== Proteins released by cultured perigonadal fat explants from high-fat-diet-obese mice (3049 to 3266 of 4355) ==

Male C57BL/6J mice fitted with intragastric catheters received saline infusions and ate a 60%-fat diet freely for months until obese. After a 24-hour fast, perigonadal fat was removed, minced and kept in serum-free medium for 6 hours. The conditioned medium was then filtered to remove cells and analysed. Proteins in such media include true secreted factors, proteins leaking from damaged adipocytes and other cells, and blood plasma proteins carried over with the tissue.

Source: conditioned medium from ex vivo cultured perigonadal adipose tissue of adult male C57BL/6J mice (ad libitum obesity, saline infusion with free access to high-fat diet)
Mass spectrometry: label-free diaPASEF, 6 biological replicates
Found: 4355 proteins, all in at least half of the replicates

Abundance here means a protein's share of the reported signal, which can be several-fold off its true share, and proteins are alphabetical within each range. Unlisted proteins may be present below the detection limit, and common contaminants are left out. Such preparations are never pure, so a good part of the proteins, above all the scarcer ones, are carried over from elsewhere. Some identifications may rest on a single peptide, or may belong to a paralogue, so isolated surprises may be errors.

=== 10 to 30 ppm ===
A2m, Alpha-2-macroglobulin-P [annotated in: secreted]
Abraxas2, BRISC complex subunit Abraxas 2 [annotated in: cytoplasm and nucleus]
Acot1, Acyl-coenzyme A thioesterase 1 [annotated in: cytoplasm and cytosol]
Acrv1, Acrosomal protein SP-10
Adam15, Disintegrin and metalloproteinase domain-containing protein 15 [annotated in: endomembrane system and cell junction]
Adam17, Disintegrin and metalloproteinase domain-containing protein 17 [annotated in: cell membrane and secreted]
Adss1, Adenylosuccinate synthetase isozyme 1 [annotated in: cytoplasm and membrane]
Agfg1, Arf-GAP domain and FG repeat-containing protein 1 [annotated in: nucleus and cytoplasmic vesicle]
Amacr, Alpha-methylacyl-CoA racemase [annotated in: peroxisome and mitochondrion]
Anapc13, Anaphase-promoting complex subunit 13 [annotated in: nucleus]
Ankle2, Ankyrin repeat and LEM domain-containing protein 2 [annotated in: endoplasmic reticulum]
Ankrd17, Ankyrin repeat domain-containing protein 17 [annotated in: cytoplasm and nucleus]
Ankrd44, Serine/threonine-protein phosphatase 6 regulatory ankyrin repeat subunit B
Anxa4, Annexin A4 [annotated in: zymogen granule membrane]
Atg12, Ubiquitin-like protein ATG12 [annotated in: cytoplasm and preautophagosomal structure membrane]
Atg4b, Cysteine protease ATG4B [annotated in: cytoplasm and cytosol]
Atp1a1, Sodium/potassium-transporting ATPase subunit alpha-1 [annotated in: cell membrane and basolateral cell membrane]
Atpaf2, ATP synthase mitochondrial F1 complex assembly factor 2 [annotated in: mitochondrion]
Atxn7l3b, Ataxin-7-like protein 3B [annotated in: cytoplasm]
Brix1, Ribosome biogenesis protein BRX1 homolog [annotated in: nucleus and nucleolus]
Cbl, E3 ubiquitin-protein ligase CBL [annotated in: cytoplasm and cell membrane]
Ccny, Cyclin-Y [annotated in: cell membrane]
Cd99l2, CD99 antigen-like protein 2 [annotated in: cell membrane and cell junction]
Cdk6, Cyclin-dependent kinase 6 [annotated in: cytoplasm and nucleus]
Cdkn1b, Cyclin-dependent kinase inhibitor 1B [annotated in: nucleus and cytoplasm]
Cenpv, Centromere protein V [annotated in: chromosome and centromere]
Cep170, Centrosomal protein of 170 kDa [annotated in: cytoplasm and cytoskeleton]
Cfdp1, Craniofacial development protein 1 [annotated in: chromosome and centromere]
Chchd5, Coiled-coil-helix-coiled-coil-helix domain-containing protein 5 [annotated in: mitochondrion]
Chdh, Choline dehydrogenase, mitochondrial [annotated in: mitochondrion]
Chmp7, Charged multivesicular body protein 7 [annotated in: cytoplasm and nucleus]
Chpt1, Cholinephosphotransferase 1 [annotated in: Golgi]
Chrdl1, Chordin-like protein 1 [annotated in: secreted]
Ckap5, Cytoskeleton-associated protein 5 [annotated in: cytoplasm and cytoskeleton]
Clmn, Calmin [annotated in: membrane and cytoplasm]
Clstn1, Calsyntenin-1 [annotated in: postsynaptic cell membrane and endoplasmic reticulum]
Col12a1, Collagen alpha-1(XII) chain [annotated in: secreted and extracellular space]
Copz2, Coatomer subunit zeta-2 [annotated in: cytoplasm and cytosol]
Cox19, Cytochrome c oxidase assembly protein COX19 [annotated in: cytoplasm and cytosol]
Cpxm1, Probable carboxypeptidase X1 [annotated in: secreted]
Cr1l, Complement component receptor 1-like protein [annotated in: membrane]
Creb1, Cyclic AMP-responsive element-binding protein 1 [annotated in: nucleus]
Ctnnb1, Catenin beta-1 [annotated in: cytoplasm and nucleus]
Ctso, Cathepsin O [annotated in: lysosome]
Cuedc1, CUE domain-containing protein 1
Cxadr, Coxsackievirus and adenovirus receptor homolog [annotated in: cell membrane and basolateral cell membrane]
Dazap1, DAZ-associated protein 1 [annotated in: cytoplasm and nucleus]
Dbil5, Diazepam-binding inhibitor-like 5 [annotated in: cytoplasm]
Dctpp1, dCTP pyrophosphatase 1 [annotated in: cytoplasm and cytosol]
Dffa, DNA fragmentation factor subunit alpha [annotated in: cytoplasm]
Dhrs11, Dehydrogenase/reductase SDR family member 11 [annotated in: secreted]
Dido1, Death-inducer obliterator 1 [annotated in: cytoplasm and nucleus]
Dis3l2, DIS3-like exonuclease 2 [annotated in: cytoplasm and p-body]
Dkc1, H/ACA ribonucleoprotein complex subunit DKC1 [annotated in: nucleus and nucleolus]
Dnajb1, DnaJ homolog subfamily B member 1 [annotated in: cytoplasm and nucleus]
Dnajb11, DnaJ homolog subfamily B member 11 [annotated in: endoplasmic reticulum]
Dnajb6, DnaJ homolog subfamily B member 6 [annotated in: cytoplasm and perinuclear region]
Dnajc3, DnaJ homolog subfamily C member 3 [annotated in: endoplasmic reticulum]
Dpp9, Dipeptidyl peptidase 9 [annotated in: cytoplasm and cytosol]
Drap1, Dr1-associated corepressor [annotated in: nucleus]
Drg1, Developmentally-regulated GTP-binding protein 1 [annotated in: nucleus and cytoplasm]
Dus3l, tRNA-dihydrouridine(47) synthase [NAD(P)(+)]-like
Eef1e1, Eukaryotic translation elongation factor 1 epsilon-1 [annotated in: cytoplasm and nucleus]
Efr3a, Protein EFR3 homolog A [annotated in: cell membrane and cytoplasm]
Eif1a, Eukaryotic translation initiation factor 1A [annotated in: cytoplasm]
Eipr1, EARP and GARP complex-interacting protein 1 [annotated in: Golgi]
Elmo2, Engulfment and cell motility protein 2 [annotated in: cytoplasm and cytosol]
Ephb2, Ephrin type-B receptor 2 [annotated in: cell membrane and cell projection]
Ermp1, Endoplasmic reticulum metallopeptidase 1 [annotated in: endoplasmic reticulum]
Ern1, Serine/threonine-protein kinase/endoribonuclease IRE1 [annotated in: endoplasmic reticulum]
Eva1c, Protein eva-1 homolog C [annotated in: cell membrane]
Exosc3, Exosome complex component RRP40 [annotated in: cytoplasm and nucleus]
Exosc8, Exosome complex component RRP43 [annotated in: cytoplasm and nucleus]
Exosc9, Exosome complex component RRP45 [annotated in: cytoplasm and nucleus]
F5, Coagulation factor V [annotated in: secreted]
Faim, Fas apoptotic inhibitory molecule 1 [annotated in: cytoplasm]
Fbxo7, F-box only protein 7 [annotated in: cytoplasm and nucleus]
Fcsk, L-fucose kinase
Fhip2a, FHF complex subunit HOOK interacting protein 2A
Fkbp9, Peptidyl-prolyl cis-trans isomerase FKBP9 [annotated in: endoplasmic reticulum]
Flad1, FAD synthase [annotated in: cytoplasm]
Fst, Follistatin [annotated in: secreted and nucleus]
Fxn, Frataxin, mitochondrial [annotated in: mitochondrion and cytoplasm]
Gapvd1, GTPase-activating protein and VPS9 domain-containing protein 1 [annotated in: membrane and endosome]
Gas6, Growth arrest-specific protein 6 [annotated in: secreted]
Gatc, Glutamyl-tRNA(Gln) amidotransferase subunit C, mitochondrial [annotated in: mitochondrion]
Gchfr, GTP cyclohydrolase 1 feedback regulatory protein [annotated in: nucleus and cytoplasm]
Gfpt1, Glutamine--fructose-6-phosphate aminotransferase [isomerizing] 1
Gipc2, PDZ domain-containing protein GIPC2 [annotated in: cytoplasm]
Glg1, Golgi apparatus protein 1 [annotated in: cell membrane and Golgi]
Gprin3, G protein-regulated inducer of neurite outgrowth 3
Gsdme, Gasdermin-E [annotated in: cell membrane and cytoplasm]
Gsk3b, Glycogen synthase kinase-3 beta [annotated in: cytoplasm and nucleus]
Gtf2i, General transcription factor II-I [annotated in: cytoplasm and nucleus]
Hdgfl2, Hepatoma-derived growth factor-related protein 2 [annotated in: cytoplasm and nucleus]
Hgh1, Protein HGH1 homolog
Hlcs, Biotin--protein ligase [annotated in: cytoplasm and mitochondrion]
Hmox2, Heme oxygenase 2 [annotated in: microsome membrane and endoplasmic reticulum]
Hnrnpul1, Heterogeneous nuclear ribonucleoprotein U-like protein 1 [annotated in: nucleus]
Hook3, Protein Hook homolog 3 [annotated in: cytoplasm and cytoskeleton]
Hspa12b, Heat shock 70 kDa protein 12B
Irf2bp2, Interferon regulatory factor 2-binding protein 2 [annotated in: cytoplasm and nucleus]
Itsn2, Intersectin-2 [annotated in: cytoplasm]
Kbtbd11, Kelch repeat and BTB domain-containing protein 11
Larp4, La-related protein 4 [annotated in: cytoplasm and stress granule]
Limch1, LIM and calponin homology domains-containing protein 1 [annotated in: cytoplasm and cytoskeleton]
Lonp1, Lon protease homolog, mitochondrial [annotated in: mitochondrion]
Luc7l, Putative RNA-binding protein Luc7-like 1
Maco1, Macoilin [annotated in: rough endoplasmic reticulum membrane and nucleus]
Mad2l1, Mitotic spindle assembly checkpoint protein MAD2A [annotated in: nucleus and chromosome]
Manba, Beta-mannosidase [annotated in: lysosome]
Map2k2, Dual specificity mitogen-activated protein kinase kinase 2 [annotated in: cytoplasm and membrane]
Marcksl1, MARCKS-related protein [annotated in: cytoplasm and cytoskeleton]
Mbnl2, Muscleblind-like protein 2 [annotated in: nucleus and cytoplasm]
Mertk, Tyrosine-protein kinase Mer [annotated in: cell membrane]
Mical3, [F-actin]-monooxygenase MICAL3 [annotated in: cytoplasm and cell cortex]
Mkrn2, E3 ubiquitin-protein ligase makorin-2 [annotated in: cytoplasm and nucleus]
Mocs1, Molybdenum cofactor biosynthesis protein 1
Mst1, Hepatocyte growth factor-like protein [annotated in: secreted]
Mtarc2, Mitochondrial amidoxime reducing component 2 [annotated in: mitochondrion and peroxisome]
Mtmr9, Myotubularin-related protein 9 [annotated in: cytoplasm and cell projection]
Mturn, Maturin [annotated in: cytoplasm]
Naa10, N-alpha-acetyltransferase 10 [annotated in: cytoplasm and nucleus]
Napsa, Napsin-A [annotated in: secreted]
Ncam1, Neural cell adhesion molecule 1 [annotated in: cell membrane]
Ndufb4, NADH dehydrogenase [ubiquinone] 1 beta subcomplex subunit 4 [annotated in: mitochondrion]
Ndufs5, NADH dehydrogenase [ubiquinone] iron-sulfur protein 5 [annotated in: mitochondrion]
Nek9, Serine/threonine-protein kinase Nek9 [annotated in: cytoplasm and nucleus]
Nmral1, NmrA-like family domain-containing protein 1 [annotated in: cytoplasm and perinuclear region]
Ntan1, Protein N-terminal asparagine amidohydrolase [annotated in: cytoplasm]
Nudt14, Uridine diphosphate glucose pyrophosphatase NUDT14 [annotated in: cytoplasm]
Nup214, Nuclear pore complex protein Nup214 [annotated in: nucleus and nuclear pore complex]
Optn, Optineurin [annotated in: cytoplasm and perinuclear region]
Ormdl2, ORM1-like protein 2 [annotated in: endoplasmic reticulum]
P06329, Ig heavy chain V region AC38 15.3
Palld, Palladin [annotated in: cytoplasm and cytoskeleton]
Pals2, Protein PALS2 [annotated in: membrane]
Pcyox1, Prenylcysteine oxidase 1 [annotated in: lysosome]
Pdcd4, Programmed cell death protein 4 [annotated in: nucleus and cytoplasm]
Pdcl, Phosducin-like protein [annotated in: cell projection and cilium]
Pdhx, Pyruvate dehydrogenase protein X component, mitochondrial [annotated in: mitochondrion]
Pelo, Protein pelota homolog [annotated in: cytoplasm]
Pgm5, Phosphoglucomutase-like protein 5 [annotated in: cell junction and adherens junction]
Pgpep1, Pyroglutamyl-peptidase 1 [annotated in: cytoplasm]
Phlda3, Pleckstrin homology-like domain family A member 3 [annotated in: cytoplasm and membrane]
Pi4ka, Phosphatidylinositol 4-kinase alpha [annotated in: cytoplasm and cell membrane]
Pik3r1, Phosphatidylinositol 3-kinase regulatory subunit alpha
Pip4k2a, Phosphatidylinositol 5-phosphate 4-kinase type-2 alpha [annotated in: cell membrane and nucleus]
Pklr, Pyruvate kinase PKLR
Plxna1, Plexin-A1 [annotated in: cell membrane]
Polr2h, DNA-directed RNA polymerases I, II, and III subunit RPABC3 [annotated in: nucleus and nucleolus]
Ppm1h/Ppm1m, Protein phosphatase 1H [annotated in: nucleus and cytoplasm]
Ppp1r1b, Protein phosphatase 1 regulatory subunit 1B [annotated in: cytoplasm]
Ppp6r1, Serine/threonine-protein phosphatase 6 regulatory subunit 1 [annotated in: cytoplasm]
Prkag1, 5'-AMP-activated protein kinase subunit gamma-1
Prpf40a, Pre-mRNA-processing factor 40 homolog A [annotated in: nucleus]
Prrc1, Protein PRRC1 [annotated in: Golgi and cytoplasm]
Prss23, Serine protease 23 [annotated in: secreted]
Ptpn1, Tyrosine-protein phosphatase non-receptor type 1 [annotated in: endoplasmic reticulum]
Q6PIU9, Uncharacterized protein FLJ45252 homolog
Rabepk, Rab9 effector protein with kelch motifs [annotated in: cytoplasm and endosome membrane]
Rabgap1, Rab GTPase-activating protein 1 [annotated in: cytoplasm and cytosol]
Rbks, Ribokinase [annotated in: cytoplasm and nucleus]
Rbm25, RNA-binding protein 25 [annotated in: nucleus and cytoplasm]
Rbms2, RNA-binding motif, single-stranded-interacting protein 2 [annotated in: nucleus]
Rbpj, Recombining binding protein suppressor of hairless [annotated in: nucleus and cytoplasm]
Rcn1, Reticulocalbin-1 [annotated in: endoplasmic reticulum]
Rcsd1, CapZ-interacting protein
Retreg2, Reticulophagy regulator 2 [annotated in: endoplasmic reticulum]
Rex1bd, Required for excision 1-B domain-containing protein
Rgma, Repulsive guidance molecule A [annotated in: cell membrane]
Rpa1, Replication protein A 70 kDa DNA-binding subunit [annotated in: nucleus and pml body]
Rpa3, Replication protein A 14 kDa subunit [annotated in: nucleus]
Rpl37a, Large ribosomal subunit protein eL43 [annotated in: cytoplasm]
Rtcb, RNA-splicing ligase RtcB homolog [annotated in: nucleus and cytoplasm]
S100a16, Protein S100-A16 [annotated in: nucleus and nucleolus]
Scarf2, Scavenger receptor class F member 2 [annotated in: membrane]
Sco1, Protein SCO1 homolog, mitochondrial [annotated in: mitochondrion]
Sec14l2, SEC14-like protein 2 [annotated in: cytoplasm and nucleus]
Sema4b, Semaphorin-4B [annotated in: membrane]
Septin4, Septin-4 [annotated in: cytoplasm and cell projection]
Sfrp1, Secreted frizzled-related protein 1 [annotated in: secreted]
Shank3, SH3 and multiple ankyrin repeat domains protein 3 [annotated in: cytoplasm and synapse]
Shmt2, Serine hydroxymethyltransferase, mitochondrial [annotated in: mitochondrion and cytoplasm]
Shroom3, Protein Shroom3 [annotated in: cell junction and adherens junction]
Slc3a2, Amino acid transporter heavy chain SLC3A2 [annotated in: apical cell membrane and cell membrane]
Smap, Small acidic protein
Snrpc, U1 small nuclear ribonucleoprotein C [annotated in: nucleus]
Son, Protein SON [annotated in: nucleus]
Spon2, Spondin-2 [annotated in: secreted and extracellular space]
Ssu72, RNA polymerase II subunit A C-terminal domain phosphatase SSU72 [annotated in: nucleus and cytoplasm]
Svip, Small VCP/p97-interacting protein [annotated in: membrane and smooth endoplasmic reticulum membrane]
Szrd1, SUZ RNA-binding domain-containing
Taco1, Translational activator of cytochrome c oxidase 1 [annotated in: mitochondrion]
Tbcel, Tubulin-specific chaperone cofactor E-like protein [annotated in: cytoplasm and cytoskeleton]
Tecpr1, Tectonin beta-propeller repeat-containing protein 1 [annotated in: cytoplasmic vesicle and autophagosome membrane]
Thumpd3, tRNA (guanine(6)-N(2))-methyltransferase THUMP3 [annotated in: cytoplasm]
Thy1, Thy-1 membrane glycoprotein [annotated in: cell membrane]
Tie1, Tyrosine-protein kinase receptor Tie-1 [annotated in: cell membrane]
Tmed8, Protein TMED8
Tmem263, Transmembrane protein 263 [annotated in: membrane]
Tnpo2, Transportin-2 [annotated in: cytoplasm and nucleus]
Tom1l1, TOM1-like protein 1 [annotated in: Golgi and endosome membrane]
Tomm70, Mitochondrial import receptor subunit TOM70 [annotated in: mitochondrion]
Trip6, Thyroid receptor-interacting protein 6 [annotated in: cytoplasm and cytoskeleton]
Txnip, Thioredoxin-interacting protein [annotated in: cytoplasm]
Tyw5, tRNA wybutosine-synthesizing protein 5
Ubr3, E3 ubiquitin-protein ligase UBR3 [annotated in: membrane]
Uqcrc1, Cytochrome b-c1 complex subunit 1, mitochondrial [annotated in: mitochondrion]
Usp15, Ubiquitin carboxyl-terminal hydrolase 15 [annotated in: cytoplasm and nucleus]
Usp9x, Ubiquitin carboxyl-terminal hydrolase 9X [annotated in: cytoplasm and cytosol]
Vamp2, Vesicle-associated membrane protein 2 [annotated in: cytoplasmic vesicle and secretory vesicle]
Vamp3, Vesicle-associated membrane protein 3 [annotated in: early endosome membrane and recycling endosome membrane]
Vamp8, Vesicle-associated membrane protein 8 [annotated in: lysosome and late endosome membrane]
Washc4, WASH complex subunit 4 [annotated in: early endosome]
Wbp11, WW domain-binding protein 11 [annotated in: nucleus and cytoplasm]
Wdr91, WD repeat-containing protein 91 [annotated in: early endosome membrane and late endosome membrane]
Zranb2, Zinc finger Ran-binding domain-containing protein 2 [annotated in: nucleus]